Bos taurus NPEPL1 Probable aminopeptidase NPEPL1

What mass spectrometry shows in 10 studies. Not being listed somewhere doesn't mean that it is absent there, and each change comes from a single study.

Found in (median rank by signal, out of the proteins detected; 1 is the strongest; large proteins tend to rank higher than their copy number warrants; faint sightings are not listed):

embryo [rank 530 of 1700 (1 study)]
oocytes [rank 460 of 840 (1 study)]
skeletal muscle [rank 610 of 940 (1 study)]
anterior pituitary [rank 1500 of 3800 (1 study)]
rumen epithelium [rank 1400 of 3000 (1 study)]
granulosa cells [rank 1900 of 4100 (1 study)]
kidney [rank 2300 of 5200 (1 study)]
testis [rank 2600 of 4400 (1 study)]
arcuate nucleus [rank 2600 of 4300 (1 study)]

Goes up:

primary bovine myoblast lines derived from skeletal muscle and expanded in culture | conventional differentiation medium vs undifferentiated myoblasts in myoblast medium | 2.4× (n=2)